Title: Combined DOT1L and EZH2 inhibition versus vehicle in human OCI-Ly8 lymphoma cells [1-193 of 579]

OCI-Ly8 germinal-center B-cell-like lymphoma cells were treated with a DOT1L inhibitor and an EZH2 inhibitor together, or with DMSO, and whole-cell proteomes were compared. DOT1L methylates histone H3 lysine 79 at active genes. EZH2, within PRC2, represses genes by methylating histone H3 lysine 27. The combination is proposed to undermine the germinal-center programme of these tumours.

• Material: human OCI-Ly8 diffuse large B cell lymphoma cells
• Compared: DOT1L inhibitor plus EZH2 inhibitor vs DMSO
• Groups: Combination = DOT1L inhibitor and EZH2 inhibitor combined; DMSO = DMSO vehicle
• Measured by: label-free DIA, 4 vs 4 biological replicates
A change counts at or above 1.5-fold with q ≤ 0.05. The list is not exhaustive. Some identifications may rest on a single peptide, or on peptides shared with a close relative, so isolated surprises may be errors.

Of 7695 proteins tested, 476 were higher and 103 lower in “Combination” than in “DMSO”.

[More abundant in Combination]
• Zinc finger homeobox protein 3 (ZFHX3) | 43x, 4/4 agree
• Guanylate-binding protein 4 (GBP4) | 16x, 4/4 agree
• Histone H1.10 (H1-10) | 12x, 4/4 agree
• Interferon-induced GTP-binding protein Mx1 (MX1) | 12x, 4/4 agree
• Sterile alpha motif domain-containing protein 9-like (SAMD9L) | 11x, 4/4 agree
• Protein kinase C and casein kinase substrate in neurons protein 3 (PACSIN3) | 11x, 4/4 agree
• Coagulation factor XIII A chain (F13A1) | 11x, 4/4 agree
• Podocalyxin (PODXL) | 7.8x, 4/4 agree
• SH3 domain and tetratricopeptide repeat-containing protein 1 (SH3TC1) | 7.3x, 4/4 agree
• Lactadherin (MFGE8) | 6.4x, 4/4 agree
• HLA class II histocompatibility antigen, DQ beta 1 chain (HLA-DQB1) | 6.4x, 4/4 agree
• Midkine (MDK) | 6x, 4/4 agree
• E3 ubiquitin-protein ligase makorin-2 (MKRN2) | 5.4x, 4/4 agree
• Sortilin (SORT1) | 5.2x, 4/4 agree
• Interferon-induced protein 44-like (IFI44L) | 5.1x, 4/4 agree
• Heat shock protein beta-1 (HSPB1) | 5x, 4/4 agree
• Myomegalin (PDE4DIP) | 4.9x, 4/4 agree
• Interferon-induced protein with tetratricopeptide repeats 3 (IFIT3) | 4.6x, 4/4 agree
• XIAP-associated factor 1 (XAF1) | 4.6x, 4/4 agree
• Epiplakin (EPPK1) | 4.5x, 4/4 agree
• Microtubule-associated protein 2 (MAP2) | 4.2x, 4/4 agree
• Monoacylglycerol lipase ABHD2 (ABHD2) | 4.2x, 4/4 agree
• Protein enabled homolog (ENAH) | 4.1x, 4/4 agree
• Myc box-dependent-interacting protein 1 (BIN1) | 4x, 4/4 agree
• Integral membrane protein 2C (ITM2C) | 4x, 4/4 agree
• Ras GTPase-activating-like protein IQGAP3 (IQGAP3) | 4x, 4/4 agree
• Tumor necrosis factor receptor superfamily member 1A (TNFRSF1A) | 3.9x, 4/4 agree
• Transmembrane protein 100 (TMEM100) | 3.8x, 4/4 agree
• HLA class II histocompatibility antigen, DQ alpha 1 chain (HLA-DQA1) | 3.7x, 4/4 agree
• Antiviral innate immune response effector IFIT1 (IFIT1) | 3.7x, 4/4 agree
• Epsilon-sarcoglycan (SGCE) | 3.7x, 4/4 agree
• Low-density lipoprotein receptor-related protein 10 (LRP10) | 3.5x, 4/4 agree
• Constitutive coactivator of PPAR-gamma-like protein 2 (FAM120C) | 3.5x, 4/4 agree
• 2'-5'-oligoadenylate synthase 3 (OAS3) | 3.5x, 4/4 agree
• Mitochondrial outer membrane protein SLC25A46 (SLC25A46) | 3.5x, 4/4 agree
• Tumor necrosis factor ligand superfamily member 10 (TNFSF10) | 3.5x, 4/4 agree
• Interferon-induced GTP-binding protein Mx2 (MX2) | 3.4x, 4/4 agree
• Sialate O-acetylesterase (SIAE) | 3.4x, 4/4 agree
• Huntingtin-interacting protein 1 (HIP1) | 3.4x, 4/4 agree
• CAP-Gly domain-containing linker protein 2 (CLIP2) | 3.4x, 4/4 agree
• Protein MTSS 1 (MTSS1) | 3.4x, 4/4 agree
• Carbohydrate sulfotransferase 2 (CHST2) | 3.4x, 4/4 agree
• Neuronal membrane glycoprotein M6-a (GPM6A) | 3.3x, 4/4 agree
• LIM domain-binding protein 3 (LDB3) | 3.2x, 4/4 agree
• BRD4-interacting chromatin-remodeling complex-associated protein (BICRA) | 3.2x, 4/4 agree
• Synaptotagmin-like protein 1 (SYTL1) | 3.2x, 4/4 agree
• Copine-2 (CPNE2) | 3.1x, 4/4 agree
• Leucine-rich repeat-containing G-protein coupled receptor 4 (LGR4) | 3.1x, 4/4 agree
• Cytochrome P450 26A1 (CYP26A1) | 3.1x, 4/4 agree
• Protein kinase C beta type (PRKCB) | 3.1x, 4/4 agree
• Phospholipid scramblase 1 (PLSCR1) | 3x, 4/4 agree
• Coronin-2A (CORO2A) | 3x, 4/4 agree
• Interferon regulatory factor 7 (IRF7) | 2.9x, 4/4 agree
• SEC14-like protein 2 (SEC14L2) | 2.9x, 4/4 agree
• Divergent protein kinase domain 1B (DIPK1B) | 2.9x, 4/4 agree
• Guanine nucleotide-binding protein G(z) subunit alpha (GNAZ) | 2.9x, 4/4 agree
• Profilin-2 (PFN2) | 2.8x, 4/4 agree
• Carboxypeptidase D (CPD) | 2.8x, 4/4 agree
• Tyrosine-protein kinase HCK (HCK) | 2.8x, 4/4 agree
• Equilibrative nucleoside transporter 2 (SLC29A2) | 2.7x, 4/4 agree
• Multivesicular body subunit 12B (MVB12B) | 2.7x, 4/4 agree
• Interferon-induced protein with tetratricopeptide repeats 2 (IFIT2) | 2.7x, 4/4 agree
• Phytanoyl-CoA dioxygenase, peroxisomal (PHYH) | 2.7x, 4/4 agree
• Cytosolic iron-sulfur assembly component 3 (CIAO3) | 2.7x, 4/4 agree
• Phospholysine phosphohistidine inorganic pyrophosphate phosphatase (LHPP) | 2.7x, 4/4 agree
• Endoglin (ENG) | 2.7x, 4/4 agree
• Zinc finger MIZ domain-containing protein 1 (ZMIZ1) | 2.6x, 3/3 agree
• Biliverdin reductase A (BLVRA) | 2.6x, 4/4 agree
• Adenosine deaminase 2 (ADA2) | 2.6x, 4/4 agree
• Endonuclease domain-containing 1 protein (ENDOD1) | 2.6x, 4/4 agree
• Tubulin alpha-1A chain (TUBA1A) | 2.6x, 4/4 agree
• Neogenin (NEO1) | 2.6x, 4/4 agree
• Glutathione S-transferase Mu 2 (GSTM2) | 2.6x, 4/4 agree
• Interferon regulatory factor 9 (IRF9) | 2.6x, 4/4 agree

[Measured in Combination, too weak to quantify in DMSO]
• Transmembrane protein 54 (TMEM54) | 4/4 replicates
• Parathymosin (PTMS) | 4/4 replicates
• Homer protein homolog 3 (HOMER3) | 4/4 replicates
• Slit homolog 1 protein (SLIT1) | 4/4 replicates
• Immunoglobulin iota chain (VPREB1) | 4/4 replicates
• Tapasin-related protein (TAPBPL) | 4/4 replicates
• Transmembrane protein 119 (TMEM119) | 4/4 replicates
• Hydroxyacylglutathione hydrolase, mitochondrial (HAGH) | 4/4 replicates
• Scavenger receptor class F member 1 (SCARF1) | 4/4 replicates
• Glycine amidinotransferase, mitochondrial (GATM) | 4/4 replicates
• Na(+)/H(+) exchange regulatory cofactor NHE-RF2 (NHERF2) | 4/4 replicates
• Stimulator of interferon genes protein (STING1) | 4/4 replicates
• Coronin-2B (CORO2B) | 4/4 replicates
• SH3 and PX domain-containing protein 2B (SH3PXD2B) | 4/4 replicates
• Heme-binding protein 1 (HEBP1) | 4/4 replicates
• Solute carrier family 67 member A1 (SLC67A1) | 4/4 replicates
• Inactive ubiquitin thioesterase OTULINL (OTULINL) | 4/4 replicates
• AP-1 complex-associated regulatory protein (AP1AR) | 4/4 replicates
• Neuronal cell adhesion molecule (NRCAM) | 4/4 replicates
• Immunoglobulin lambda-like polypeptide 1 (IGLL1) | 4/4 replicates
• Endothelial protein C receptor (PROCR) | 4/4 replicates
• Class A basic helix-loop-helix protein 15 (BHLHA15) | 4/4 replicates
• Low affinity immunoglobulin epsilon Fc receptor (FCER2) | 4/4 replicates
• Glypican-4 (GPC4) | 4/4 replicates
• Zinc finger protein 629 (ZNF629) | 4/4 replicates
• Ankyrin repeat and SOCS box protein 9 (ASB9) | 4/4 replicates
• LLGL scribble cell polarity complex component 2 (LLGL2) | 4/4 replicates
• UMP-CMP kinase 2, mitochondrial (CMPK2) | 4/4 replicates
• E3 ISG15--protein ligase HERC5 (HERC5) | 4/4 replicates
• Disabled homolog 2-interacting protein (DAB2IP) | 4/4 replicates
• G-protein coupled receptor 146 (GPR146) | 4/4 replicates
• Tumor necrosis factor receptor superfamily member 17 (TNFRSF17) | 4/4 replicates
• Carboxypeptidase Q (CPQ) | 4/4 replicates
• Proline/serine-rich coiled-coil protein 1 (PSRC1) | 4/4 replicates
• Glutathione S-transferase Mu 4 (GSTM4) | 4/4 replicates
• GMP reductase 1 (GMPR) | 4/4 replicates
• Fascin (FSCN1) | 4/4 replicates
• DNA nucleotidylexotransferase (DNTT) | 4/4 replicates
• Rho guanine nucleotide exchange factor 40 (ARHGEF40) | 4/4 replicates
• Anoctamin-9 (ANO9) | 4/4 replicates
• UPF0606 protein KIAA1549 (KIAA1549) | 4/4 replicates
• Chondroitin sulfate N-acetylgalactosaminyltransferase 2 (CSGALNACT2) | 4/4 replicates
• Chromatin remodeling regulator CECR2 (CECR2) | 4/4 replicates
• Polypeptide N-acetylgalactosaminyltransferase 10 (GALNT10) | 4/4 replicates

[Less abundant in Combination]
• DDB1- and CUL4-associated factor 6 (DCAF6) | 3.8x, 4/4 agree
• Immunoglobulin J chain (JCHAIN) | 2.6x, 4/4 agree
• PHD finger protein 14 (PHF14) | 2.4x, 4/4 agree
• DNA polymerase theta (POLQ) | 2.3x, 3/3 agree
• Serine/threonine-protein kinase 17A (STK17A) | 2.3x, 4/4 agree
• Kelch-like protein 18 (KLHL18) | 2.3x, 4/4 agree
• Tumor suppressor ARF (CDKN2A) | 2.3x, 4/4 agree
• Protein FAM98C (FAM98C) | 2.2x, 4/4 agree
• Prelamin-A/C (LMNA) | 2.2x, 4/4 agree
• Protein KRI1 homolog (KRI1) | 2.1x, 4/4 agree
• Bcl-2-like protein 12 (BCL2L12) | 2.1x, 4/4 agree
• G/T mismatch-specific thymine DNA glycosylase (TDG) | 2.1x, 2/2 agree
• Protein phosphatase PTC7 homolog (PPTC7) | 2.1x, 4/4 agree
• Endonuclease G, mitochondrial (ENDOG) | 2.1x, 4/4 agree
• tRNA pseudouridine synthase-like 1 (PUSL1) | 2x, 4/4 agree
• ABI gene family member 3 (ABI3) | 2x, 4/4 agree
• GRB2-related adapter protein (GRAP) | 2x, 4/4 agree
• BEN domain-containing protein 4 (BEND4) | 2x, 2/2 agree
• SAM domain-containing protein SAMSN-1 (SAMSN1) | 1.9x, 4/4 agree
• Adenosylhomocysteinase 3 (AHCYL2) | 1.9x, 4/4 agree
• Protein cramped-like (CRAMP1) | 1.9x, 4/4 agree
• Programmed cell death protein 2-like (PDCD2L) | 1.9x, 4/4 agree
• T-lymphocyte activation antigen CD86 (CD86) | 1.8x, 4/4 agree
• BTB/POZ domain-containing protein 9 (BTBD9) | 1.8x, 4/4 agree
• Golgi-associated plant pathogenesis-related protein 1 (GLIPR2) | 1.8x, 4/4 agree
• Divergent protein kinase domain 2A (DIPK2A) | 1.8x, 4/4 agree
• MORC family CW-type zinc finger protein 3 (MORC3) | 1.8x, 4/4 agree
• Intercellular adhesion molecule 2 (ICAM2) | 1.8x, 4/4 agree
• Protein FAM3C (FAM3C) | 1.8x, 4/4 agree
• Coactosin-like protein (COTL1) | 1.8x, 4/4 agree
• MOB kinase activator 3A (MOB3A) | 1.7x, 4/4 agree
• KN motif and ankyrin repeat domain-containing protein 1 (KANK1) | 1.7x, 4/4 agree
• Cytohesin-interacting protein (CYTIP) | 1.7x, 4/4 agree
• Protein phosphatase 1 regulatory inhibitor subunit 16B (PPP1R16B) | 1.7x, 4/4 agree
• BCL2/adenovirus E1B 19 kDa protein-interacting protein 3 (BNIP3) | 1.7x, 4/4 agree
• Major vault protein (MVP) | 1.7x, 4/4 agree
• Deoxynucleotidyltransferase terminal-interacting protein 1 (DNTTIP1) | 1.7x, 4/4 agree
• SOSS complex subunit B2 (NABP1) | 1.7x, 4/4 agree
• Neurotrophin receptor-interacting factor homolog (ZNF274) | 1.7x, 4/4 agree
• Sulfiredoxin-1 (SRXN1) | 1.7x, 4/4 agree
• Phosphatidylinositol 4-phosphate 5-kinase type-1 gamma (PIP5K1C) | 1.7x, 4/4 agree
• NADPH oxidase 2 (CYBB) | 1.7x, 4/4 agree
• Protein DPCD (DPCD) | 1.7x, 4/4 agree
• Mitotic deacetylase-associated SANT domain protein (MIDEAS) | 1.7x, 4/4 agree
• Ubiquitin-like protein 5 (UBL5) | 1.7x, 4/4 agree
• PC-esterase domain-containing protein 1B (PCED1B) | 1.7x, 4/4 agree
• Protein ZNRD2 (ZNRD2) | 1.6x, 4/4 agree
• Transmembrane protein 223 (TMEM223) | 1.6x, 4/4 agree
• Zinc finger protein 101 (ZNF101) | 1.6x, 4/4 agree
• Protein FAM117A (FAM117A) | 1.6x, 4/4 agree
• Ras-related protein Rab-30 (RAB30) | 1.6x, 4/4 agree
• Lysosomal membrane ascorbate-dependent ferrireductase CYB561A3 (CYB561A3) | 1.6x, 4/4 agree
• RNA polymerase II elongation factor ELL3 (ELL3) | 1.6x, 4/4 agree
• Cyclin-dependent kinase 4 inhibitor C (CDKN2C) | 1.6x, 4/4 agree
• Nucleus accumbens-associated protein 1 (NACC1) | 1.6x, 4/4 agree
• Prolyl 4-hydroxylase subunit alpha-1 (P4HA1) | 1.6x, 4/4 agree
• NAD(P)H dehydrogenase [quinone] 1 (NQO1) | 1.6x, 4/4 agree
• Cellular tumor antigen p53 (TP53) | 1.6x, 4/4 agree
• Peroxynitrite isomerase THAP4 (THAP4) | 1.6x, 4/4 agree
• Mitochondrial chaperone BCS1 (BCS1L) | 1.6x, 4/4 agree
• Hexokinase-2 (HK2) | 1.6x, 4/4 agree
• Cytosolic 5'-nucleotidase 3A (NT5C3A) | 1.6x, 4/4 agree
• Jupiter microtubule associated homolog 1 (JPT1) | 1.6x, 4/4 agree
• Tumor suppressor candidate 2 (TUSC2) | 1.6x, 4/4 agree
• Sorting nexin-8 (SNX8) | 1.6x, 4/4 agree
• Heme oxygenase 1 (HMOX1) | 1.6x, 4/4 agree
• Sorting nexin-10 (SNX10) | 1.6x, 4/4 agree
• Serine/threonine-protein phosphatase 6 regulatory subunit 1 (PPP6R1) | 1.6x, 4/4 agree
• Methionine synthase reductase (MTRR) | 1.6x, 4/4 agree
• Reactive oxygen species modulator 1 (ROMO1) | 1.6x, 4/4 agree
• Single-stranded DNA cytosine deaminase (AICDA) | 1.6x, 4/4 agree
• Erythroid differentiation-related factor 1 (EDRF1) | 1.6x, 4/4 agree
• Peptidyl-prolyl cis-trans isomerase G (PPIG) | 1.6x, 4/4 agree

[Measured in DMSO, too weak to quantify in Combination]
• Mitogen-activated protein kinase kinase kinase 21 (MAP3K21) | 4/4 replicates
• Ankyrin repeat domain-containing protein 39 (ANKRD39) | 4/4 replicates

A strong interferon-type response stands out among rising proteins: GBP4, MX1, SAMD9L, XAF1, IFIT3 and STAT1 increase, and STING1 is detected only in treated cells. HLA class II DQ chains and several proteins foreign to B cells, such as PODXL, TMEM119 and SLIT1, also appear or rise. These fit the release of silenced genes.